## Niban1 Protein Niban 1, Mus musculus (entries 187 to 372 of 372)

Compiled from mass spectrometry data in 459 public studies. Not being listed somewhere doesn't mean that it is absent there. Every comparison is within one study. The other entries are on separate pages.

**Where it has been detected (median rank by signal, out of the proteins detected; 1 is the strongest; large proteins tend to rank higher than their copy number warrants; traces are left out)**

granulosa cells  #2200 of 3200 (1 study)
embryonic stem cells  #3000 of 5700 (14 studies, middle half 2500 to 3600)
right ventricle  #2800 of 4900 (3 studies, 2000 to 3000)
spermatogonia  #3600 of 7300 (1 study)
cardiomyocytes  #3100 of 5500 (1 study)
left ventricle  #3000 of 4900 (4 studies, 2100 to 3800)
glomerulus  #2800 of 4100 (2 studies)
activated CD4+ T cells  #2900 of 4400 (1 study)
cardiac outflow tract  #3600 of 6200 (1 study)
kidney glomerulus  #4400 of 8800 (1 study)
neural retina  #3600 of 5300 (1 study)
jejunum  #3700 of 5400 (3 studies, 2500 to 4300)
brain  #4500 of 7700 (4 studies, 2200 to 6100)
cortex  #4200 of 6700 (1 study)
hematopoietic progenitor cells  #4400 of 6600 (1 study)
hepatocytes  #5100 of 7700 (2 studies, 4800 to 5300)
hepatoma cells  #5500 of 8600 (1 study)
IMG microglial cells  #5600 of 8100 (1 study)

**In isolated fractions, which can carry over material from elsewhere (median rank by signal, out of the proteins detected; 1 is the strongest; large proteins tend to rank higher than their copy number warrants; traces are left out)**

T-cell blasts, exosomes  #73 of 3100 (1 study)
T-cell blasts, T-cell immunological synaptosomes  #130 of 3300 (1 study)
MH-S cells, extracellular vesicles  #200 of 4300 (1 study)
MC3T3-E1 cells, matrix vesicles  #160 of 1600 (1 study)
urinary bladder, integral membranes  #190 of 1800 (1 study)
E0771 LM2 cells, plasma membrane  #260 of 3300 (1 study)
primary myoblasts, cytoplasm  #290 of 3800 (1 study)
splenic dendritic cells, plasma membrane  #230 of 1400 (1 study)
bone marrow, cytoplasm  #580 of 7300 (1 study)
9091 pancreatic cancer cells, culture medium  #420 of 2700 (1 study)
bone marrow neutrophils, neutrophil extracellular traps  #600 of 4600 (1 study)
J774 macrophages, light membranes  #500 of 3100 (1 study)
bone marrow neutrophils, neutrophil extracellular traps (Mus musculus with SFTS virus)  #730 of 4200 (1 study)
gastrocnemius muscle, soluble fraction  #760 of 4300 (1 study)
embryonic fibroblasts, cytoplasm  #540 of 2000 (1 study)
lung, extracellular vesicles  #630 of 2600 (1 study)
lung, integral membranes  #580 of 2200 (1 study)
gonadal white adipocytes, culture medium  #1000 of 6900 (1 study)
pancreas, soluble fraction  #840 of 4000 (1 study)
embryonic fibroblasts, membranes  #820 of 3700 (1 study)
tail tendon, soluble fraction  #700 of 2600 (1 study)
bone marrow, membranes  #1700 of 8500 (1 study)
heart left ventricle, soluble fraction  #1500 of 5500 (1 study)
heart, membranes  #1400 of 4900 (1 study)
brain microvessels, microvascular fragments  #1900 of 9100 (1 study)
lung, nuclear extract  #1900 of 7400 (1 study)

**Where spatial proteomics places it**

plasma membrane (UniProt gives cytoplasm and membrane)  E14TG2a cells

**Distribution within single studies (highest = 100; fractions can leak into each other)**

kidney 100, liver 78, brain 29
intestinal smooth muscle 100, intestinal villus 1, intestinal crypt (Paneth cell-enriched) 1
lung 100, spleen 11, thymus 6
cultured microglia 100, microglia 23
kidney 100, liver 64, brain 32
stomach 100, large intestine 99, spleen 86, lung 86, down to brain 6
dorsal root ganglion 100, paw skin 89, sciatic nerve 66, dorsal spinal cord 16
fractions of 4T1 cells: large extracellular vesicles 100, small extracellular vesicles 58, blebbisomes 42, 2800 g pellet 25, down to motile vesicles 17

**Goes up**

primary B cells from mouse lymph nodes, activated in culture; LPS + IL-4 stimulation vs naive: quantified only in LPS + IL-4 (n=3)
primary B cells from mouse lymph nodes, activated in culture; rapamycin vs no rapamycin, both with anti-IgM + anti-CD40 + IL-4: 3.2-fold (n=3)
primary B cells from mouse lymph nodes; MYCi361 vs untreated, both activated: 5.5-fold (n=3)
primary B cells from mouse lymph nodes; activated vs naive: quantified only in Activated control (n=3)
CD19+ B cells sorted from lymph nodes of adult C57BL/6 mice; LPS and IL-4 (24 h) vs naive: quantified only in LPS + IL-4 (n=3)
B cells purified from lymph nodes of adult C57BL/6 mice; anti-CD40 (40 h) vs naive: quantified only in CD40 (n=3)
B cells purified from lymph nodes of adult C57BL/6 mice; anti-CD40 + IL-4 (40 h) vs naive: quantified only in CD40 + IL-4 (n=3)
B cells purified from lymph nodes of adult C57BL/6 mice; anti-IgM (40 h) vs naive: quantified only in IgM (n=3)
B cells purified from lymph nodes of adult C57BL/6 mice; anti-IgM + anti-CD40 (40 h) vs naive: quantified only in IgM + CD40 (n=3); this study has 2 more such comparisons
mouse Ba/F3 cells expressing FLT3-ITD with the insertion in the juxtamembrane domain; quizartinib (24 h) vs untreated: 1.8-fold (n=4)
blastocysts from C57BL/6J female x PWK/PhJ male mice, cultured in vitro from 8-cell embryos vs full-grown oocytes of C57BL/6J female mice; blastocyst vs full-grown oocyte: quantified only in Blastocyst (n=2)
cytoplasmic fraction of bone marrow cells from INR leukemic mice co-cultured with bone marrow endothelial cells; Compound 27 Elovl1 inhibitor (5 days) vs vehicle: 2.1-fold (n=3)
membrane fraction of bone marrow cells from INR leukemic mice co-cultured with bone marrow endothelial cells; Compound 27 Elovl1 inhibitor (7 days) vs vehicle: 1.8-fold (n=3)
brown adipose tissue of adult mice; germline Ucp1 knockout vs wild type: 1.6-fold (n=8)
mouse CD8 T cells activated and expanded in culture for 8 days; Dot1l knockout vs wild type: 1.9-fold (n=4)
mouse CD8 T cells activated and expanded in culture for 8 days; SGC-0946 vs DMSO: 1.7-fold (n=4)
CD8+ T cells from wild-type mice; CD3/CD28 stimulation for 48 h vs not stimulated, Foxk1 knockout: 2.4-fold (n=4)
EpCAM+ colonic epithelial cells sorted from distal colon of C57BL/6 mice; C. rodentium-attached vs non-attached cells, wild-type infection at 6 dpi: 1.4-fold (n=3)
EpCAM+ colonic epithelial cells sorted from distal colon of C57BL/6 mice; C. rodentium-attached vs non-attached cells, CRM12 infection at 6 dpi: 1.3-fold (n=3)
in vitro activated cytotoxic T lymphocytes from mouse, maintained in IL-2; Usp30 knockout vs wild type, IL-2 maintained: 3-fold (n=4)
in vitro activated cytotoxic T lymphocytes from mouse, maintained in IL-2; Usp30 knockout vs wild type, both restimulated with anti-CD3 for 4.5 h: 2.6-fold (n=4)
in vitro activated cytotoxic T lymphocytes from mouse, maintained in IL-2; Usp30 knockout vs wild type, both restimulated with anti-CD3 for 4.5 h plus cycloheximide: 3.1-fold (n=4)
TRF2ts Trf2-/-;p53-/- mouse embryonic fibroblasts; LB100 vs control shRNA without drug, both after 3 h telomere uncapping at 37 °C: 1.6-fold (n=3)
female 1.8 XX mouse embryonic stem cells; Klhl13 and Dusp9 heterozygous deletion vs XX wild type: 1.6-fold (n=6)
46C mouse embryonic stem cells; 2i + LIF medium vs serum + LIF medium: 1.5-fold (n=2)
epididymal visceral white adipose tissue of mice; 4 weeks high-fat diet then 4 weeks chow vs 8 weeks regular chow: 1.7-fold (n=5)
mouse EPP2 pancreatic cancer cells with doxycycline-induced Cas9; Elp3 knockout vs control, both DMSO: 2-fold (n=5)
mouse EPP2 pancreatic cancer cells with doxycycline-induced Cas9; Ctu1 knockout vs control, both with 50 nM rapamycin: 2-fold (n=5)
mouse EPP2 pancreatic cancer cells with doxycycline-induced Cas9; Elp3 knockout vs control, both with 50 nM rapamycin: 2.1-fold (n=5)
mouse EPP2 pancreatic cancer cells with doxycycline-induced Cas9; 50 nM rapamycin (40 h) vs DMSO in Ctu1 knockout cells: 1.7-fold (n=5)
gastrocnemius muscle of adult male mice; COX10 knockout vs wild type: 1.8-fold (n=3)
heart of young mice; cardiac-specific Cox10 knockout vs wild type: 1.9-fold (n=5)
heart tissue of mice; Barth syndrome model vs wild type, both given solvent: 110-fold (n=3)
hearts of mice; AAV wild-type Rbm20 vs PBS, in wild-type mice: 1.4-fold (n=4)
left ventricular heart tissue of mice with cardiomyocyte-selective Rhot1/2 deletion or controls; cardiomyocyte Rhot1/2 knockout vs control, at 1 day of age: 1.3-fold (n=6)
neutrophils differentiated from mouse Hoxb8 cells for 4 days vs mouse Hoxb8 cell-derived progenitors, before differentiation; day 4 neutrophils vs day 0 progenitors, control cells: 72-fold (n=3)
immortalized adult-derived mouse microglial (IMG) cells; LPS (24 h) vs untreated, in Kdm5b knockout cells: 1.5-fold (n=3)
kidney of adult mice; unilateral ureteral obstruction vs sham operation: quantified only in UUO (n=5)
extracted fraction of kidneys from mice; Pkd1nl/nl vs wild type: quantified only in Pkd1 nl/nl (n=4)
kidney of mice with hepatocyte-specific Uox deletion and control mice; liver-specific Uox knockout vs control: 1.6-fold (n=6)
mouse kidney medullary (KM) cells; ethanol vs untreated, in wild-type cells: 2-fold (n=3)
mouse kidney medullary (KM) cells; ethanol vs untreated, in Bbs4 knockout cells: quantified only in Bbs4 KO EtOH (n=3)
Slc33a1 knockout KPK mouse lung cancer cells; Slc33a1 knockout with empty vector vs Slc33a1 cDNA add-back: 2-fold (n=3)
leukemia stem cell-enriched GFP+Kit+ bone marrow cells from mice transplanted with LSK cells transduced with an oncogene; AML1-ETO-driven vs MLL-AF9-driven leukemia: 10-fold (n=4)
liver of mice; CDAHFD vs regular chow: 1.9-fold (n=6)
liver of male C57BL/6 mice; CCl4 vs olive oil control: 1.5-fold (n=3)
livers of adult female mice after 24 h fasting; hepatocyte Tsc1 knockout with RagA GTP vs wild type: 2.2-fold (n=4)
liver of mice; advanced NASH (fibrotic) vs normal: 3.6-fold (n=8)
liver of mice; liver-specific Lonp1 knockout vs wild type: 5.4-fold (n=3)
cytoplasmic fraction of livers from 3-month-old C57BL/6 mice; hepatocyte-specific Atg7 knockout vs control: 3.4-fold
cytoplasmic fraction of livers from 3-month-old C57BL/6 mice; hepatocyte Atg7 knockout with p62 S351A vs control: 2.3-fold
liver of adult male mice; fast food-mimicking diet vs low-fat diet, both at 22 °C for 16 weeks: 1.8-fold (n=6)
liver of adult male mice; fast food-mimicking diet vs low-fat diet, both at 22 °C for 24 weeks: 2.1-fold (n=6)
mouse prostate cancer MPC3 cells; RNF185 shRNA knockdown vs empty pLKO vector control: quantified only in RNF185 knockdown (n=3)
pancreatic islets of female mice; beta-cell Vps41 knockout vs floxed control: 2.4-fold (n=3)
phagosomes isolated from RAW264.7 mouse macrophages; IFN-γ activation vs resting: 1.9-fold (n=3)
right ventricle of mice; Pkp2 conditional knockout vs control: 1.8-fold (n=5)
spleen of C57BL/6J mice; 4 weeks vs 1 week of age: 1.9-fold (n=10)
splenic B cells from adult C57BL/6J mice; fluvastatin pre-treatment vs none, both LPS + IL-4 in normal medium: 2.2-fold (n=4)
flow-sorted splenic CD4+ T cells from Plasmodium chabaudi-infected mice at day 6 of infection; activated (CD11a-positive) vs control (CD11a-negative) CD4+ T cells, in wild-type mice: quantified only in WT activated (n=3)
murine T cells; hypoxia vs normoxia, wild type: 1.6-fold (n=4)
testes of adult mice; Mov10l1 conditional knockout vs littermate control: 2-fold (n=5)

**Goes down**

secreted proteins in concentrated culture supernatant of mouse 9091 pancreatic cancer cells; trametinib plus nintedanib (3 days) vs untreated: 1.6-fold (n=3)
secreted proteins in concentrated culture supernatant of mouse 9091 pancreatic cancer cells; trametinib plus nintedanib (7 days) vs untreated: 1.6-fold (n=3)
adipocyte-derived extracellular vesicles from epididymal white adipose tissue of male C57BL/6J mice, isolated by ultracentrifugation; obese vs lean mice, ultracentrifugation-isolated AdEVs: 2-fold (n=4)
EpCAM+ colonic epithelial cells sorted from distal colon of C57BL/6 mice; wild-type C. rodentium-attached cells (6 dpi) vs uninfected: 2.4-fold (n=3)
EpCAM+ colonic epithelial cells sorted from distal colon of C57BL/6 mice; CRM12 C. rodentium-attached cells (6 dpi) vs uninfected: 2.1-fold (n=3)
mouse embryonic fibroblasts and early iPSC colonies during reprogramming with Yamanaka factors; CYLD-deficient vs wild-type, day 4 of reprogramming: 2.5-fold (n=3)
mouse embryonic stem cells (E14TG2a) differentiated towards epiblast-like cells; 48 h of epiblast-like cell induction vs untreated: 3.5-fold (n=4)
mouse embryonic stem cells (E14TG2a) differentiated towards epiblast-like cells; 72 h of epiblast-like cell induction vs untreated: 1.9-fold (n=4)
mouse E14Tg2a embryonic stem cells; serum/LIF steady state vs 2iL ground state: 2.3-fold (n=3)
mouse E14Tg2a embryonic stem cells; epiblast-like stem cells (72 h) vs 2iL ground state: 2-fold (n=3)
mouse E14Tg2a embryonic stem cells; 2iL to serum/LIF for 3 days vs 2iL: 2.1-fold (n=3)
mouse E14Tg2a embryonic stem cells; 2iL to serum/LIF for 7 days vs 2iL: 3.3-fold (n=3)
mouse embryonic stem cell-derived gastruloids; 48 h vs 0 h: quantified only in 0 h (n=3)
mouse embryonic stem cell-derived gastruloids; 96 h vs 0 h: quantified only in 0 h (n=3)
mouse embryonic stem cell-derived gastruloids; 120 h vs 0 h: quantified only in 0 h (n=3)
inguinal white adipose tissue of adult male C57BL/6J mice; high-fat diet-induced obesity vs chow-fed control: 1.8-fold (n=5)
intestinal epithelial cells isolated from the colon of mice; wild-type Citrobacter rodentium infection vs uninfected: 1.7-fold (n=2)
liver of male C57BL/6 mice; NPLC0393 vs no NPLC0393, both with CCl4: 1.4-fold (n=3)
liver of C57BL/6J mice; 4 weeks vs 1 week of age: 2.7-fold (n=10)
quiescent primary lung fibroblasts from mice, grown to confluence in culture; 450 mOsm/l medium vs 350 mOsm/l control, both at 37 °C: 1.5-fold (n=2)
mouse MBEC4 brain microvascular endothelial cells; GCN2iB vs DMSO, in normal arginine medium: 1.9-fold (n=3)
mouse MBEC4 brain microvascular endothelial cells; GCN2iB vs DMSO, in low arginine medium: 1.8-fold (n=3)
NIH3T3 mouse fibroblast stable clones expressing human Erk1; Erk1 R84S vs wild-type Erk1, day 3: 3.2-fold (n=3)
primary hepatocytes isolated from liver of adult male C57BL/6NTac mice and 2D-cultured vs liver of adult male C57BL/6NTac mice; 24 h 2D culture of primary hepatocytes vs whole liver: quantified only in Liver (n=8)
superior mesenteric artery of 14-week-old mice; smooth muscle-specific LRP1 knockout vs wild type: 1.8-fold (n=4)

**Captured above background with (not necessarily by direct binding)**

streptavidin pull-downs of BirA*-fusion proximity labeling in mouse embryonic fibroblasts (MEFs); BirA*-Roquin-1 pull-down vs BirA* alone: 2.1-fold (n=4)
lysosomal immunoprecipitates from doxycycline-inducible Cas9 mouse embryonic fibroblasts expressing TMEM192 tags; TMEM192-3xHA Lyso-IP vs TMEM192-2xFlag control IP: 3.4-fold (n=4)

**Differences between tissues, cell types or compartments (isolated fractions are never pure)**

extracellular vesicles from mouse 4T1 breast cancer cells; MoVes vs small EVs: 2.9-fold lower (n=3)
extracellular vesicles from mouse 4T1 breast cancer cells; MoVes vs large EVs: 6.1-fold lower (n=3)
Mus musculus bone marrow monocytes; CD11b-high vs CD11b-low precursors, both from control mice: 2.4-fold higher (n=4)
Mus musculus; isolated brain endothelial cells vs full brain tissue: 11-fold higher (n=4)
Mus musculus; dorsal spinal cord vs dorsal root ganglia: 6.3-fold lower (n=6)
laser-capture microdissected regions of mouse small intestine; crypt region (Paneth cell-enriched) vs smooth muscle: 130-fold lower (n=3)
Mus musculus; kidney vs brain: 3.4-fold higher (n=2)
Mus musculus; kidney vs brain: 3-fold higher (n=2)
Mus musculus nuclear extract; kidney vs liver, ZT4: 1.8-fold higher (n=3)
Mus musculus nuclear extract; kidney vs liver, ZT7: 2.2-fold higher (n=3)
Mus musculus nuclear extract; kidney vs liver, ZT10: 2.3-fold higher (n=3)
Mus musculus; liver vs brain: 2.7-fold higher (n=2)
Mus musculus; liver vs brain: 1.9-fold higher (n=2)
Mus musculus; lung vs kidney: quantified only in lung (n=3)
Mus musculus nuclear extract; lung vs liver, ZT7: 8.2-fold higher (n=3)
Mus musculus nuclear extract; lung vs liver, ZT10: 4.7-fold higher (n=3)
Mus musculus; sorted mast cells vs total peritoneal exudate cells: 18-fold higher (n=6)
Mus musculus; pDC vs cDC1: 2-fold lower (n=4)
Mus musculus T-cell blasts; TIS vs parental cell lysate: 83-fold higher (n=3)
Mus musculus T-cell blasts; exosomes vs parental cell lysate: 220-fold higher (n=3)
Mus musculus T-cell blasts; TIS vs parental cell lysate: 38-fold higher (n=3)
Mus musculus T-cell blasts; exosomes vs parental cell lysate: 36-fold higher (n=3)
Mus musculus T-cell blasts; CD8+ vs CD4+ T-cell blast lysate: 2.8-fold higher (n=3)
soleus muscle of mice, dissected into parts; tendon vs central muscle: 3.7-fold higher (n=4)
soleus muscle of mice, dissected into parts; tendon vs muscle-tendon junction: 2.2-fold higher (n=4)

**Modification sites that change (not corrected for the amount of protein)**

S578 phosphorylation (Q3UW53): mouse Ba/F3 pro-B cells expressing JAK2 V617F; MEK inhibitor vs DMSO: 3.4-fold lower (n=4)
S580 phosphorylation (Q3UW53): mouse 3T3-L1 adipocytes differentiated in culture; chronic insulin vs untreated, both insulin-stimulated: 1.8-fold lower (n=4)
S580 phosphorylation (Q3UW53): Erk1-knockout, Erk2-null mouse embryonic stem cells expressing analogue-sensitive Erk2 Q103A and inducible cRAF-ErT2; 4OHT induction of cRAF-ErT2 (2 h) vs non-induced, both with DMSO: 1.9-fold lower (n=3)
S580 phosphorylation (Q3UW53): Erk1-knockout, Erk2-null mouse embryonic stem cells expressing analogue-sensitive Erk2 Q103A and inducible cRAF-ErT2; 1-NM-PP1 vs DMSO pretreatment, both with 4OHT induction: 1.7-fold higher (n=3)
S581 phosphorylation (Q3UW53): mouse 3T3-L1 adipocytes differentiated in culture; dexamethasone vs untreated, both unstimulated: 1.8-fold lower (n=4)
S581 phosphorylation (Q3UW53): mouse Ba/F3 pro-B cells expressing JAK2 V617F; MEK inhibitor vs DMSO: 3.2-fold lower (n=4)
S581 phosphorylation (Q3UW53): mouse NMuMG mammary epithelial cells stably expressing the indicated construct; Fgfr2 lacking exon 18 overexpression vs GFP: 2.3-fold lower (n=4)
S591 phosphorylation (Q3UW53): isogenic mouse Neuro-2a cells expressing human apoE; apoE4 vs apoE3 expression: 11-fold higher (n=3)
S591 phosphorylation (Q3UW53): mouse NMuMG mammary epithelial cells stably expressing the indicated construct; Fgfr2 lacking exon 18 overexpression vs GFP: quantified only in GFP control (n=4)
S595 phosphorylation (Q3UW53): isogenic mouse Neuro-2a cells expressing human apoE; apoE4 vs apoE3 expression: 14-fold higher (n=3)
S595 phosphorylation (Q3UW53): mouse NMuMG mammary epithelial cells stably expressing the indicated construct; full-length Fgfr2 overexpression vs GFP: 2-fold lower (n=4)
S595 phosphorylation (Q3UW53): mouse NMuMG mammary epithelial cells stably expressing the indicated construct; Fgfr2 lacking exon 18 overexpression vs GFP: 3.4-fold lower (n=4)
S595 phosphorylation (Q3UW53): mouse NMuMG mammary epithelial cells stably expressing the indicated construct; Fgfr2 lacking exon 18 vs full-length Fgfr2: 1.7-fold lower (n=4)
S601 phosphorylation (Q3UW53): mouse NMuMG mammary epithelial cells stably expressing the indicated construct; Fgfr2 lacking exon 18 overexpression vs GFP: 2.9-fold lower (n=4)
S601 phosphorylation (Q3UW53): mouse NMuMG mammary epithelial cells stably expressing the indicated construct; Fgfr2 lacking exon 18 vs full-length Fgfr2: 2.1-fold lower (n=4)
S614 phosphorylation (Q3UW53): mouse embryonic stem cells grown in SILAC medium; etoposide (0.5 µM, 4 h) vs untreated: 3.4-fold higher (n=2)
S755 phosphorylation (Q3UW53): mouse 3T3-L1 adipocytes differentiated in culture; dexamethasone vs untreated, both insulin-stimulated: 1.8-fold lower (n=4)
S755 phosphorylation (Q3UW53): mouse 3T3-L1 adipocytes differentiated in culture; dexamethasone vs untreated, both unstimulated: 1.7-fold lower (n=4)
S755 phosphorylation (Q3UW53): mouse embryonic stem cells (E14TG2a) differentiated towards epiblast-like cells; 72 h of epiblast-like cell induction vs untreated: 8.5-fold lower (n=4)